**ASCC1 (Activating signal cointegrator 1 complex subunit 1), Homo sapiens (entries 1 to 203 of 407)**

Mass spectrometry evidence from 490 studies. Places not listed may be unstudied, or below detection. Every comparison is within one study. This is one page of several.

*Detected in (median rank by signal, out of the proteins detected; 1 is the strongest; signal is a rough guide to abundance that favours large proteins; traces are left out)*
- QH cells [no. 820 of 3500 (1 study)]
- OE33 cells [no. 880 of 3700 (1 study)]
- iPSC-derived dopaminergic neurons [no. 1800 of 8800 (1 study)]
- MAST109 cells [no. 1900 of 8700 (1 study)]
- pancreatic cancer cells [no. 1600 of 6300 (1 study)]
- 143B cells [no. 1500 of 4500 (1 study)]
- mesangial cells [no. 1800 of 6800 (1 study)]
- Mast97 cells [no. 2100 of 8700 (1 study)]
- cultured adipocytes [no. 1800 of 6000 (1 study)]
- T cells [no. 1700 of 5100 (3 studies, 120 to 2800)]
- THP-1 macrophages (Homo sapiens with Vaccinia virus) [no. 2100 of 7200 (1 study)]
- KCNR cells [no. 2400 of 8700 (1 study)]
- mammary xenograft tumor (Homo sapiens with Mus musculus) [no. 2300 of 8100 (1 study)]
- MDA-MB-415 cells [no. 1600 of 4000 (1 study)]
- bone marrow mesenchymal stem cells [no. 2200 of 7100 (1 study)]
- cervical squamous cell carcinoma cells [no. 2100 of 6300 (1 study)]
- giant cell tumor of bone cells [no. 2300 of 7000 (1 study)]
- Flp-In T-REx 293 cells [no. 2500 of 8300 (1 study)]
- NLF cells [no. 1600 of 3600 (1 study)]
- NBL-S cells [no. 1700 of 3900 (1 study)]
- fibroblasts (Homo sapiens with Human betaherpesvirus 5) [no. 2300 of 6900 (1 study)]
- lymphoma cell lines [no. 2700 of 9100 (1 study)]
- glioblastoma cells [no. 2600 of 8700 (2 studies, 1200 to 4000)]
- intestinal organoid monolayers (Homo sapiens with microbial community) [no. 2300 of 6300 (1 study)]
- skin organoid epidermis [no. 2400 of 7100 (1 study)]
- TIG-3 cells [no. 2400 of 6700 (1 study)]
- mesenchymal stem cells [no. 2300 of 6300 (3 studies, 1700 to 3400)]
- RT-112 cells [no. 1500 of 2600 (1 study)]
- UM-UC-3 cells [no. 2100 of 5200 (1 study)]
- 1321N1 cells [no. 3100 of 11000 (1 study)]
- THP-1 macrophages [no. 2200 of 5500 (3 studies, 2200 to 3300)]
- BLM cells [no. 2600 of 7700 (1 study)]
- NCI-H1975 cells [no. 2700 of 7900 (1 study)]
- Huh7 xenograft tumor (Homo sapiens with Mus musculus) [no. 2000 of 4400 (1 study)]
- KARPAS-45 cells [no. 1800 of 3400 (1 study)]
- MCF10A cells [no. 2700 of 7200 (5 studies, 1600 to 4300)]
- trophectoderm-like cells [no. 3000 of 8600 (1 study)]
- induced neurons [no. 2800 of 7600 (3 studies, 2600 to 3900)]
- hepatic stellate cells [no. 2600 of 6400 (1 study)]
- SK-BR-3 cells [no. 2400 of 5600 (1 study)]
- osteosarcoma cells [no. 2700 of 7100 (1 study)]
- oral squamous cell carcinoma [no. 2200 of 4600 (1 study)]
- iPSC-derived astrocytes [no. 2700 of 6900 (2 studies, 2200 to 3100)]
- A549-ACE2 cells (Homo sapiens with Severe acute respiratory syndrome coronavirus 2) [no. 2600 of 6300 (1 study)]
- A549-ACE2 cells [no. 2600 of 6300 (1 study)]
- dermal microvascular endothelial cells [no. 2600 of 6500 (1 study)]
- stem cell-derived cerebral organoids [no. 2400 of 5600 (1 study)]
- Burkitt lymphoma tumor [no. 2300 of 4900 (1 study)]
- Flp-In 293 cells [no. 2900 of 7700 (1 study)]
- osteoblasts [no. 2800 of 7100 (1 study)]
- Hs 578T cells [no. 2500 of 5500 (1 study)]
- lung tumor [no. 2800 of 6800 (2 studies, 1200 to 4300)]
- QBI-293 cells [no. 2800 of 7000 (1 study)]
- LM2 cells [no. 2800 of 7100 (1 study)]
- SEM cells [no. 3000 of 8100 (1 study)]
- SK-N-BE(2) cells [no. 2700 of 6600 (2 studies, 2100 to 3400)]
- NCI-H1568 cells [no. 2900 of 7200 (1 study)]
- embryonic stem cells [no. 3100 of 8100 (4 studies, 2800 to 4500)]
- OECM-1 cells [no. 2800 of 6700 (1 study)]
- prostate tumor orthograft (Homo sapiens with Mus musculus) [no. 1800 of 2700 (1 study)]
- SKOV3-IP1 cells [no. 2700 of 6300 (1 study)]
- T-REx-293 cells [no. 2900 of 7100 (2 studies, 2300 to 3600)]
- breast [no. 2800 of 6600 (2 studies, 1600 to 4100)]
- A549 cells (Homo sapiens with Influenza A virus) [no. 3200 of 8600 (3 studies, 2900 to 4400)]
- bone marrow plasma cells [no. 2500 of 4900 (2 studies, 2200 to 2700)]
- A549 cells (Homo sapiens with Influenza B virus) [no. 2600 of 5300 (1 study)]
- bronchial epithelial cells [no. 2600 of 5500 (1 study)]
- MOLT-16 cells [no. 2100 of 3400 (1 study)]
- Merkel cell carcinoma xenograft tumor (Homo sapiens with Mus musculus) [no. 3700 of 11000 (1 study)]
- rectal cancer [no. 2200 of 4000 (1 study)]
- P12-ICHIKAWA cells [no. 2100 of 3300 (1 study)]
- NCI-H2030 cells [no. 2800 of 6200 (1 study)]
- HEK293T cells [no. 3000 of 7000 (23 studies, middle half 2800 to 3800)]
- A-498 cells [no. 3100 of 7400 (1 study)]
- SK-MEL-2 cells [no. 3200 of 8000 (1 study)]
- heart left ventricle [no. 2700 of 5500 (1 study)]
- SUM159PT cells [no. 2700 of 5600 (5 studies, 2200 to 3500)]
- A431 cells [no. 3200 of 8000 (2 studies, 2700 to 3700)]
- SNU-387 cells [no. 2900 of 6300 (2 studies, 1200 to 4600)]
- Ramos cells [no. 3000 of 6600 (3 studies, 2700 to 3300)]
- dermal lymphatic endothelial cells [no. 2500 of 4600 (1 study)]
- JSQ-3 cells [no. 2100 of 3300 (1 study)]
- pleura [no. 2700 of 5500 (1 study)]
- AML cells [no. 3000 of 6600 (1 study)]
- ovarian tumor [no. 3400 of 8100 (2 studies, 1900 to 4800)]
- HBEC3-KT cells [no. 2500 of 4600 (1 study)]
- sperm [no. 3100 of 6800 (2 studies, 3000 to 3200)]
- pelvis bone marrow [no. 2800 of 5500 (1 study)]
- WaGa cells (Homo sapiens with Merkel cell polyomavirus) [no. 2400 of 4200 (1 study)]
- cultured cancer cells [no. 3400 of 8300 (1 study)]
- HFFF-TERT fibroblasts (Homo sapiens with human cytomegalovirus) [no. 2900 of 5800 (1 study)]
- N/TERT-1 keratinocytes [no. 3100 of 6900 (1 study)]
- SK-MEL-147 cells [no. 3400 of 8000 (1 study)]
- HT-1080 cells [no. 3000 of 6200 (4 studies, 2600 to 3500)]
- BT-549 cells [no. 3200 of 7000 (3 studies, 3000 to 3700)]
- EGI-1 cells [no. 2900 of 5800 (1 study)]
- HFF-1 cells [no. 3300 of 7200 (2 studies, 2700 to 3800)]
- CD4+ CAR-T cells [no. 2800 of 5100 (1 study)]
- skin fibroblasts [no. 3300 of 7300 (2 studies, 2700 to 3900)]
- liver sinusoidal endothelial cells [no. 3200 of 6800 (1 study)]
- fibroblasts [no. 3300 of 7300 (3 studies, 2000 to 3800)]
- fibroblasts (Homo sapiens with Murine respirovirus) [no. 3300 of 7300 (1 study)]
- LNCaP AI cells [no. 3200 of 6700 (1 study)]
- HFF-1 cells (Homo sapiens with Human betaherpesvirus 5) [no. 2800 of 5100 (1 study)]
- melanoma cells [no. 3400 of 7400 (1 study)]
- hESC-derived organoids [no. 3300 of 7200 (1 study)]
- BT-474 cells [no. 3000 of 5800 (4 studies, 2800 to 3900)]
- Caco-2 cells [no. 2700 of 4900 (4 studies, 940 to 3900)]
- BJ-5ta cells [no. 3200 of 6400 (1 study)]
- transplanted colon organoids [no. 3200 of 6700 (1 study)]
- bronchial epithelial cells (Homo sapiens with Severe acute respiratory syndrome-related coronavirus) [no. 2900 of 5400 (1 study)]
- ovarian clear cell carcinoma cells [no. 3100 of 6100 (1 study)]
- Jurkat cells [no. 3300 of 7100 (10 studies, middle half 2400 to 3700)]
- induced pluripotent stem cells [no. 3500 of 7800 (12 studies, middle half 3000 to 4300)]
- A549-hACE2 cells (Homo sapiens with Severe acute respiratory syndrome coronavirus 2) [no. 3300 of 6700 (1 study)]
- T24 cells [no. 3500 of 7700 (2 studies, 3300 to 3700)]
- H441 cells [no. 3500 of 7600 (1 study)]
- 293T cells (Homo sapiens with Severe acute respiratory syndrome coronavirus 2) [no. 3500 of 7600 (1 study)]
- HL-60 cells [no. 3000 of 5600 (2 studies, 2300 to 3700)]
- KM12 cells [no. 3300 of 6700 (1 study)]
- SH-SY5Y cells [no. 3600 of 8000 (10 studies, middle half 2500 to 3800)]
- HEK293 cells [no. 3400 of 7100 (28 studies, middle half 2900 to 3900)]
- HEK293A cells [no. 2700 of 4400 (1 study)]
- A549-hACE2 cells [no. 3300 of 6700 (1 study)]
- 293T cells [no. 3500 of 7600 (1 study)]
- Huh7 cells (Homo sapiens with MERS coronavirus) [no. 3400 of 6900 (1 study)]
- placenta barrier model [no. 3400 of 7000 (1 study)]
- mobilized peripheral blood CD34+ cells [no. 3700 of 8300 (1 study)]
- Huh7 cells (Homo sapiens with SARS coronavirus) [no. 3300 of 6500 (1 study)]
- HAP1 cells [no. 3400 of 7100 (8 studies, middle half 3200 to 3800)]
- glioma stem cells [no. 3800 of 8500 (2 studies, 3500 to 4000)]
- K562 cells [no. 3400 of 6900 (16 studies, middle half 3100 to 3800)]
- A2780 cells [no. 3600 of 7600 (2 studies, 3100 to 4000)]
- THP-1 cells [no. 3200 of 6100 (9 studies, middle half 3100 to 3800)]
- lung [no. 4100 of 9800 (2 studies, 2900 to 5200)]
- A673 cells [no. 3300 of 6300 (1 study)]
- umbilical vein endothelial cells [no. 3200 of 6200 (2 studies, 2900 to 3500)]
- HEK293 Flp-In cells [no. 3800 of 8400 (1 study)]
- peripheral blood mononuclear cells [no. 3200 of 6100 (2 studies, 2900 to 3600)]
- BE(2)-C cells [no. 3000 of 5400 (2 studies, 2400 to 3700)]
- differentiated neural progenitor cells [no. 3200 of 5900 (1 study)]
- liver spheroids [no. 3200 of 5900 (1 study)]
- liver [no. 3100 of 5700 (2 studies, 1900 to 4300)]
- KM12L4a cells [no. 3100 of 5600 (1 study)]
- leukemic stem/progenitor cells [no. 3700 of 7800 (1 study)]
- brain microvascular endothelial cells [no. 3200 of 5900 (2 studies, 2100 to 4400)]
- lung microvascular endothelial cells [no. 2800 of 4600 (1 study)]
- A549 cells [no. 3600 of 7300 (18 studies, middle half 3300 to 3800)]
- iPSC-derived astrocytes (Homo sapiens with JC polyomavirus) [no. 3700 of 7600 (1 study)]
- prostate cancer cells [no. 4200 of 9600 (1 study)]
- HaCaT cells [no. 3900 of 8400 (3 studies, 3400 to 4400)]
- foreskin fibroblasts [no. 3600 of 7200 (1 study)]
- HFFF-TERT fibroblasts (Homo sapiens with Vaccinia virus) [no. 3500 of 6900 (2 studies, 2800 to 4300)]
- microglia [no. 3600 of 7200 (1 study)]
- SK-OV-3 cells [no. 3000 of 4800 (1 study)]
- bronchial epithelial cells (Homo sapiens with Severe acute respiratory syndrome coronavirus 2) [no. 3100 of 5400 (1 study)]
- SK-N-BE(2)-C cells [no. 2900 of 4700 (1 study)]
- HFFF-TERT fibroblasts [no. 3500 of 6900 (2 studies, 2700 to 4400)]
- neural stem cells [no. 3900 of 8400 (2 studies, 3400 to 4400)]
- NCI-H660 cells [no. 4200 of 9500 (1 study)]
- HUVEC [no. 3400 of 6500 (5 studies, 2700 to 4400)]
- HepG2 cells [no. 3700 of 7700 (13 studies, middle half 3400 to 4300)]
- MFM223 and MDA-MB-231 cells [no. 3600 of 6900 (1 study)]
- limbal epithelial stem cells [no. 2700 of 4100 (1 study)]
- organotypic epidermis [no. 3500 of 6700 (1 study)]
- RKO cells [no. 3600 of 7000 (3 studies, 3000 to 4400)]
- breast tumor [no. 3500 of 6700 (1 study)]
- N/TERT keratinocytes [no. 2900 of 4700 (1 study)]
- A375R cells [no. 3200 of 5600 (1 study)]
- neural progenitor cells [no. 3700 of 7300 (3 studies, 3200 to 4300)]
- SK-MEL-28 cells [no. 4500 of 11000 (1 study)]
- SD-1 cells [no. 3300 of 5700 (1 study)]
- AC16 cells [no. 3500 of 6500 (2 studies, 3300 to 3700)]
- CD4+ T cells [no. 3800 of 7700 (2 studies, 3700 to 4000)]
- SiHa cells (Homo sapiens with Human papillomavirus type 16) [no. 2700 of 3900 (1 study)]
- HCT116 cells [no. 3600 of 6700 (16 studies, middle half 3100 to 4000)]
- DAOY cells [no. 3700 of 7000 (1 study)]
- U2OS cells [no. 3800 of 7400 (7 studies, 1900 to 5500)]
- BT-20 cells [no. 3400 of 6000 (2 studies, 2300 to 4500)]
- OCI-Ly1 cells [no. 3900 of 7900 (1 study)]
- monocyte-derived macrophages [no. 3400 of 5800 (1 study)]
- MV4-11 cells [no. 3700 of 7000 (4 studies, 3000 to 4100)]
- Panc-1 cells [no. 3600 of 6600 (5 studies, 2900 to 4100)]
- Caco-2 cells (Homo sapiens with Severe acute respiratory syndrome coronavirus 2) [no. 3400 of 5900 (2 studies, 2900 to 3900)]
- cardiac endothelial cells [no. 4100 of 8400 (1 study)]
- SaOS-2 cells [no. 3700 of 7000 (1 study)]
- MUTZ-3 cells [no. 2900 of 4200 (1 study)]
- lentoid bodies [no. 4200 of 8700 (1 study)]
- IMR-90 cells [no. 3900 of 7500 (1 study)]
- EA.hy926 cells [no. 4000 of 7900 (2 studies, 2900 to 5100)]
- keratinocytes [no. 2900 of 4200 (3 studies, 2100 to 2900)]
- jejunal enteroids [no. 3700 of 6700 (1 study)]
- MCF-7 cells [no. 3800 of 7200 (13 studies, middle half 3300 to 4500)]
- brain [no. 3600 of 6300 (1 study)]
- MD55A3 cells [no. 4000 of 7700 (1 study)]
- kidney tubular epithelial cells [no. 4300 of 9200 (1 study)]
- dermal fibroblasts [no. 3400 of 5700 (3 studies, 3400 to 3800)]
- LS180 cells [no. 4700 of 11000 (1 study)]
- U937 cells [no. 3800 of 6800 (2 studies, 3700 to 3800)]
- ARPE-19 cells [no. 3700 of 6600 (2 studies, 3000 to 4400)]
- pancreatic islets [no. 3500 of 5800 (2 studies, 2600 to 4300)]
- hepatocytes [no. 3300 of 5200 (2 studies, 2900 to 3700)]
- Huh7 cells (Homo sapiens with Severe acute respiratory syndrome coronavirus 2) [no. 4000 of 7600 (1 study)]